# STAU1 (Uncharacterized protein) in Cavia porcellus [H0V5R8]

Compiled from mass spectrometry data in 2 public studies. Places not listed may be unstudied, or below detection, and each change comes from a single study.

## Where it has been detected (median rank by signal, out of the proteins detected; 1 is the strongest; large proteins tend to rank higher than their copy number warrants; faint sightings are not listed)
- choroid | rank 1600 of 6700 (1 study)
- sclera | rank 2300 of 6100 (1 study)
- retina | rank 3000 of 6600 (1 study)

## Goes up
- aortic constriction plus isoproterenol heart failure vs sham control — left ventricle free wall of guinea pig hearts — 1.7-fold (n=4)